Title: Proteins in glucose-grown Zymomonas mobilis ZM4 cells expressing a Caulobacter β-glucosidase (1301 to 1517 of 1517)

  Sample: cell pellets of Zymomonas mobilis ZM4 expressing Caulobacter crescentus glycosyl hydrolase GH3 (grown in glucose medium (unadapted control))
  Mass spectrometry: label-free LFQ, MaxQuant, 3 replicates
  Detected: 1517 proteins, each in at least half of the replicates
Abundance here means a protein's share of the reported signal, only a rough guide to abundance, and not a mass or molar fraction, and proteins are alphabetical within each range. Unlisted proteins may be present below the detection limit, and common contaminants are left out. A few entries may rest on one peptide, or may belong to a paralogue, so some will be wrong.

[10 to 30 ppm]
Gene,Name
gntP,Gluconate permease
ZMO0031,TonB-dependent receptor
ZMO0043,Nucleoside triphosphate pyrophosphatase
ZMO0050,"Transcriptional regulator, LysR family"
ZMO0084,CheX protein
ZMO0087,Uncharacterized protein
ZMO0116,"Transcriptional regulator, BadM/Rrf2 family"
ZMO0233,SnoaL-like domain-containing protein
ZMO0250,Response regulator receiver protein
ZMO0254,Type I secretion system ATPase
ZMO0255,"Type I secretion membrane fusion protein, HlyD family"
ZMO0277,Lipopolysaccharide export system protein LptC
ZMO0281,"Transcriptional regulator, TetR family"
ZMO0321,dihydrofolate reductase
ZMO0401,Diguanylate cyclase/phosphodiesterase
ZMO0406,Transport permease protein
ZMO0500,AcrB/AcrD/AcrF family protein
ZMO0506,Class I peptide chain release factor
ZMO0507,Protein ZMO0507
ZMO0642,Flagellar protein FliL
ZMO0711,ATPase involved in DNA replication initiation
ZMO0718,
ZMO0922,Helix-turn-helix domain-containing protein
ZMO0925,Cold-shock DNA-binding domain protein
ZMO0940,"Transcriptional regulator, MarR family"
ZMO0941,NAD-dependent epimerase/dehydratase
ZMO0956,Ubiquinol-cytochrome c reductase iron-sulfur subunit
ZMO0958,Cytochrome c1
ZMO1048,Phosphate transport system permease protein
ZMO1061,"Sigma54 specific transcriptional acivator, PspF, Fis family"
ZMO1065,"Phage shock protein C, PspC"
ZMO1069,Heat shock protein DnaJ domain protein
ZMO1131,Cyclase/dehydrase
ZMO1186,Lytic transglycosylase catalytic
ZMO1248,DUF3617 family protein
ZMO1252,Cytochrome c biogenesis factor-like protein
ZMO1352,Inner membrane protein YbhL
ZMO1372,Short-chain dehydrogenase/reductase SDR
ZMO1390,Phosphatidate cytidylyltransferase
ZMO1402,Iron-sulfur cluster assembly accessory protein
ZMO1473,Uncharacterized protein
ZMO1475,TonB-dependent receptor plug
ZMO1477,Uncharacterized protein
ZMO1524,EamA domain-containing protein
ZMO1547,"Transcriptional regulator, TetR family"
ZMO1567,Aminoglycoside phosphotransferase
ZMO1610,Uncharacterized protein
ZMO1633,DUF2628 domain-containing protein
ZMO1647,2-amino-4-hydroxy-6-hydroxymethyldihydropteridine pyrophosphokinase
ZMO1711,PurR-regulated permease PerM
ZMO1842,FAD:protein FMN transferase
ZMO1854,"Transcriptional regulator, GntR family with aminotransferase domain"
ZMO1868,Biotin/acetyl-CoA-carboxylase ligase
ZMO1880,Uncharacterized protein
ZMO1883,D-isomer specific 2-hydroxyacid dehydrogenase NAD-binding protein
ZMOp32x001,
ZMOp33x022,
ZMOp36x012,
ZMOp39x010,

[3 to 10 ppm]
Gene or accession,Protein
acpS,Holo-[acyl-carrier-protein] synthase
ccmA,Cytochrome c biogenesis ATP-binding export protein CcmA
plsY,Glycerol-3-phosphate acyltransferase
recR,Recombination protein RecR
tatB,Sec-independent protein translocase protein TatB
ZMO0033,UPF0260 protein ZMO0033
ZMO0101,NAD-dependent epimerase/dehydratase
ZMO0175,Uncharacterized protein
ZMO0192,Peptidase M48 Ste24p
ZMO0203,"Transcriptional regulator, MerR family"
ZMO0223,Putative auto-transporter adhesin head GIN domain-containing protein
ZMO0266,Uncharacterized protein
ZMO0293,Sugar transporter
ZMO0296,
ZMO0325,Beta-barrel assembly complex subunit BamF
ZMO0331,Murein endopeptidase K
ZMO0360,
ZMO0371,Aspartate racemase
ZMO0380,Portal protein
ZMO0383,Uncharacterized protein
ZMO0399,Peptidase S74 domain-containing protein
ZMO0400,Uncharacterized protein
ZMO0416,
ZMO0418,DUF218 domain-containing protein
ZMO0422,"Transcriptional regulator, BadM/Rrf2 family"
ZMO0481,Uncharacterized protein
ZMO0496,Surface antigen (D15)
ZMO0509,Uncharacterized protein
ZMO0513,Phosphoesterase PA-phosphatase related protein
ZMO0546,Sulphate transporter
ZMO0568,Succinate dehydrogenase hydrophobic membrane anchor subunit
ZMO0569,"Succinate dehydrogenase, cytochrome b subunit"
ZMO0578,Sodium:dicarboxylate symporter
ZMO0616,MotA/TolQ/ExbB proton channel
ZMO0617,OmpA-like domain-containing protein
ZMO0647,
ZMO0650,Type III secretion exporter
ZMO0653,PurR-regulated permease PerM
ZMO0663,DNA repair protein RadC
ZMO0705,Regulatory protein RecX
ZMO0747,DUF3617 family protein
ZMO0751,Mov34/MPN/PAD-1 family protein
ZMO0860,Ferredoxin
ZMO0892,Helicase c2
ZMO0895,Uncharacterized protein
ZMO1010,Cytoplasmic protein
ZMO1020,ornithine decarboxylase
ZMO1049,Phosphate transport system permease protein PstA
ZMO1064,Phage shock protein B
ZMO1068,Preprotein translocase subunit SecD
ZMO1114,Type-4 uracil-DNA glycosylase
ZMO1126,"Transcriptional regulator, Fis family"
ZMO1159,CDP-diacylglycerol--serine O-phosphatidyltransferase
ZMO1162,histidine kinase
ZMO1165,Amidophosphoribosyltransferase
ZMO1170,Antibiotic biosynthesis monooxygenase
ZMO1213,Uncharacterized protein
ZMO1254,Redoxin domain protein
ZMO1255,Cytochrome c assembly protein
ZMO1265,Metal-binding protein
ZMO1273,Amidohydrolase 3
ZMO1324,HPr kinase
ZMO1337,"Putative quercetin 2,3-dioxygenase ZMO1337"
ZMO1395,N-formylglutamate amidohydrolase
ZMO1403,Peptidase M23
ZMO1413,Ribosomal-protein-alanine acetyltransferase
ZMO1425,Thiamine monophosphate synthase
ZMO1438,"Transcriptional regulator, AsnC family"
ZMO1461,Aminoglycoside phosphotransferase
ZMO1465,Serine transporter
ZMO1470,Transglycosylase domain protein
ZMO1476,Uncharacterized protein
ZMO1495,Corrinoid adenosyltransferase
ZMO1497,Amino acid permease-associated region
ZMO1512,ABC transporter related protein
ZMO1549,BolA family protein
ZMO1584,
ZMO1591,Phospholipid/cholesterol/gamma-HCH transport system permease protein
ZMO1665,Peptidase M23
ZMO1680,Extensin family protein
ZMO1695,ErfK/YbiS/YcfS/YnhG family protein
ZMO1697,"Transcriptional regulator, HxlR family"
ZMO1786,Uncharacterized protein
ZMO1793,"Transcriptional regulator, LysR family"
ZMO1813,
ZMO1818,4Fe-4S ferredoxin iron-sulfur binding domain protein
ZMO1820,Nitrogen fixation protein FixT
ZMO1821,SIR2-like domain-containing protein
ZMO1828,Nitrogen fixation protein NifX
ZMO1874,BolA family protein
ZMO1958,Uncharacterized protein
ZMO1974,"Transcriptional regulator, ArgP, LysR family"
ZMO1997,Protoporphyrinogen IX oxidase
ZMO2005,ATP synthase protein I
ZMO2026,Uncharacterized protein
ZMOp32x005,
ZMOp33x001,
ZMOp33x016,
ZMOp36x009,
ZMOp36x011,
ZMOp36x018,
ZMOp36x027,
ZMOp36x031,
ZMOp36x037,
ZMOp39x006,
ZMOp39x007,
ZMOp39x030,
ZMOp39x033,

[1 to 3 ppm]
Gene or accession,Name
panB1,3-methyl-2-oxobutanoate hydroxymethyltransferase 1
ZMO0023,"Transcriptional regulator, AsnC family"
ZMO0137,Sel1 domain protein repeat-containing protein
ZMO0346,Ammonium transporter
ZMO0377,DNA-3-methyladenine glycosylase II
ZMO0389,Constituent protein
ZMO0390,Uncharacterized protein
ZMO0398,Uncharacterized protein
ZMO0417,ABC3 transporter permease C-terminal domain-containing protein
ZMO0447,Uncharacterized protein
ZMO0484,Protein MgtC
ZMO0614,Flagellar basal body rod protein FlgB
ZMO0622,Uncharacterized protein
ZMO0632,
ZMO0698,Uncharacterized protein
ZMO0744,Transporter
ZMO0793,Uncharacterized protein
ZMO0930,DUF2570 domain-containing protein
ZMO0959,
ZMO1196,Major facilitator superfamily MFS_1
ZMO1206,"Transcriptional regulator, LysR family"
ZMO1304,YbjN domain-containing protein
ZMO1316,Polysaccharide biosynthesis protein
ZMO1448,Uncharacterized protein
ZMO1521,Uncharacterized protein
ZMO1545,Heat shock protein DnaJ domain protein
ZMO1700,Uncharacterized protein
ZMO1729,DUF2794 domain-containing protein
ZMO1902,Uroporphyrinogen III synthase HEM4
ZMO2033,"Transcriptional regulator, XRE family"
ZMOp33x017,
ZMOp33x033,
ZMOp36x030,
ZMOp36x044,
ZMOp39x005,
ZMOp39x016,
ZMOp39x020,
ZMOp39x031,

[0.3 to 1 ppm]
Symbol,Protein
ZMO0301,PepSY-associated TM helix domain protein
ZMO1030,ABC-2 type transport system permease protein
ZMO1396,Uncharacterized protein
ZMO1457,Lysosomal dipeptide transporter MFSD1
ZMO1582,Uracil-DNA glycosylase superfamily
ZMO1587,Uncharacterized protein
ZMO1631,TonB-dependent siderophore receptor
ZMO1668,Disulfide bond formation protein DsbB
ZMO1759,HNH nuclease domain-containing protein
ZMO1787,Uncharacterized protein
ZMO1983,SMP-30/Gluconolaconase/LRE domain protein

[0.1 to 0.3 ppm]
Gene name,Protein name
ZMO1440,Porin domain-containing protein